Aquaporin-4 (AQP4), Homo sapiens

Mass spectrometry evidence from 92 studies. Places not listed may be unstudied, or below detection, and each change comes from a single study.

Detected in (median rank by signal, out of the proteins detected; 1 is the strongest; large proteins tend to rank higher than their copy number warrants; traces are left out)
glioblastoma tumor — rank 70 of 3100 (1 study)
olfactory bulb — rank 88 of 3000 (2 studies, 73 to 100)
entorhinal cortex — rank 120 of 4800 (1 study)
CA1 region of hippocampus — rank 140 of 5300 (1 study)
perirhinal cortex — rank 160 of 4900 (1 study)
hippocampus — rank 200 of 4100 (4 studies, 110 to 1500)
glioblastoma — rank 150 of 2000 (4 studies, 120 to 210)
brainstem — rank 220 of 4000 (1 study)
inner limiting membrane — rank 90 of 670 (1 study)
hippocampal graft (Homo sapiens with Mus musculus) — rank 310 of 7600 (1 study)
temporal cortex — rank 290 of 4800 (2 studies, 250 to 330)
high-grade glioma — rank 250 of 3500 (2 studies, 240 to 260)
medulla oblongata — rank 250 of 2900 (1 study)
brain — rank 330 of 4700 (5 studies, 190 to 870)
white matter — rank 220 of 2000 (6 studies, 120 to 1300)
epiretinal membrane — rank 200 of 1200 (1 study)
prefrontal cortex — rank 250 of 1600 (3 studies, 97 to 1400)
substantia nigra — rank 350 of 3200 (4 studies, 150 to 630)
differentiated neural progenitor cells — rank 580 of 5900 (1 study)
occipital cortex — rank 460 of 3800 (1 study)
cerebellum — rank 470 of 3700 (5 studies, 290 to 1400)
dentate gyrus — rank 550 of 4900 (1 study)
parietal cortex — rank 490 of 3700 (1 study)
dorsolateral prefrontal cortex — rank 450 of 2800 (1 study)
motor cortex — rank 510 of 3000 (1 study)
frontal cortex — rank 590 of 3500 (6 studies, 200 to 1200)
Purkinje cells — rank 590 of 3400 (1 study)
iPSC-derived neural stem cells (Homo sapiens with Zika virus) — rank 390 of 1500 (1 study)
cerebral cortex — rank 760 of 5500 (5 studies, 160 to 1400)
premotor cortex — rank 630 of 3700 (1 study)
temporal lobe — rank 690 of 3800 (1 study)
cerebellar cortex — rank 600 of 1500 (1 study)
lung — rank 1300 of 5800 (5 studies, 410 to 4600)
middle temporal gyrus — rank 990 of 3200 (1 study)
amygdala — rank 730 of 1700 (1 study)
iPSC-derived neural stem cells — rank 760 of 1500 (1 study)
cerebrospinal fluid — rank 630 of 1000 (3 studies, 220 to 790)
iPSC-derived neural stem cells (Homo sapiens with Dengue virus) — rank 810 of 1500 (1 study)
sensorimotor cortex — rank 1200 of 3200 (1 study)
LGG275 astrocytoma cells — rank 1700 of 5300 (1 study)
type 2 skeletal muscle fibers — rank 1000 of 1900 (1 study)
skeletal muscle — rank 1600 of 2800 (4 studies, 1100 to 2100)
soleus muscle — rank 1900 of 3600 (1 study)
cerebral organoids — rank 2400 of 5700 (2 studies, 1500 to 3200)
epithelium overlying fibroblastic foci — rank 1600 of 2500 (1 study)
EGI-1 cells — rank 2800 of 5800 (1 study)
metastatic pancreatic ductal adenocarcinoma tumor — rank 4700 of 7000 (1 study)

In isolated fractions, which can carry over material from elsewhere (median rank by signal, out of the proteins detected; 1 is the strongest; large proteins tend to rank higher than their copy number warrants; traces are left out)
hippocampus, lysis buffer extract — rank 78 of 4300 (1 study)
hippocampus, extracellular vesicles — rank 41 of 870 (1 study)
brain, extracellular matrix — rank 74 of 1200 (1 study)
caudate nucleus, extracellular vesicles — rank 64 of 840 (1 study)
prefrontal cortex, extracellular vesicles — rank 66 of 820 (1 study)
hippocampus, RIPA buffer extract — rank 180 of 4200 (1 study)
middle frontal gyrus, membranes — rank 120 of 1700 (1 study)
retina, RIPA buffer extract — rank 220 of 4600 (1 study)
cerebral cortex, synaptosomes — rank 110 of 840 (1 study)
retina, lysis buffer extract — rank 290 of 4400 (1 study)
frontal cortex, aggregate-depleted supernatant — rank 180 of 1500 (1 study)
prefrontal cortex, small extracellular vesicles — rank 100 of 440 (1 study)
brain, extracellular vesicles — rank 250 of 2400 (2 studies, 240 to 250)
brain white matter, myelin — rank 350 of 4600 (1 study)
frontal cortex, high-speed pellet — rank 180 of 1100 (1 study)
brain, total lysate — rank 200 of 1100 (1 study)
prefrontal cortex, large extracellular vesicles — rank 220 of 1100 (1 study)
substantia nigra pars compacta, neuromelanin granules — rank 250 of 1200 (1 study)
substantia nigra, neuromelanin granules — rank 320 of 1800 (1 study)
white matter, extracellular vesicles — rank 480 of 3500 (1 study)
cerebral cortex, sarkosyl-insoluble fraction — rank 350 of 1800 (1 study)
lung, extracellular vesicles — rank 380 of 1800 (1 study)
cerebral cortex, synaptoneurosomes — rank 660 of 5400 (1 study)
neuroblastoma xenograft, plasma membrane — rank 690 of 4400 (1 study)
angular gyrus, sarkosyl-insoluble fraction — rank 660 of 4000 (1 study)
lung, soluble fraction — rank 520 of 2300 (1 study)
spinal cord, synaptoneurosomes — rank 980 of 5500 (1 study)
cerebral cortex, microvessels — rank 1300 of 6100 (1 study)

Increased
term vs second trimester gestation — extracellular vesicles isolated from human amniotic fluid — 4.4× (n=6)
Alzheimer's disease vs age-matched controls — angular gyrus of human brain, sarkosyl-insoluble fraction — 1.6× (n=44)
cerebral amyloid angiopathy vs non-demented controls (Braak 0-3) — frontal cortex tissue homogenates from human donors — 1.6× (n=5)
aged vs young, no neurological disease — prefrontal cortex grey matter (Brodmann area 9) of adult men — 2.2× (n=12)
day 8 vs day 0 of neuronal induction, 2D culture — human ReNcell neural stem cells differentiated into neurons — 6.3× (n=2)
day 18 vs day 0 of neuronal induction, 2D culture — human ReNcell neural stem cells differentiated into neurons — 26× (n=2)
day 8 vs day 0 of neuronal induction, 3D culture — human ReNcell neural stem cells differentiated into neurons — 7.6× (n=2)
day 18 vs day 0 of neuronal induction, 3D culture — human ReNcell neural stem cells differentiated into neurons — 12× (n=2)
semantic dementia vs non-demented controls — laser-microdissected grey matter of temporal cortex from human post-mortem brain — 2.4× (n=22)

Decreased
lung tumor vs normal tumor-adjacent tissue — lung tissue of non-small cell lung cancer patients — 7× (n=25)
idiopathic pulmonary fibrosis vs non-ILD control — insoluble ECM fraction of human lung tissue — 9.4× (n=5)
idiopathic pulmonary fibrosis vs non-ILD control — soluble protein fraction of human lung tissue — 19× (n=5)

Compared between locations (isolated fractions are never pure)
density fraction 4 (endo-lysosomal-enriched EVs) vs fraction 1 (plasma membrane-enriched EVs) — extracellular vesicles isolated by density gradient from postmortem brain tissue of individuals with Alzheimer's disease — 1.9× higher (n=8)
CD44-negative GLAST-negative oligodendrocyte-like cells vs CD44-positive GLAST-positive astrocyte-like cells — sorted cells of the IDH1-mutant astrocytoma-derived line LGG275 after growth factor withdrawal — quantified only in astrocyte-like (n=3)
purified myelin vs white matter homogenate — Homo sapiens white matter — 3.2× lower (n=2)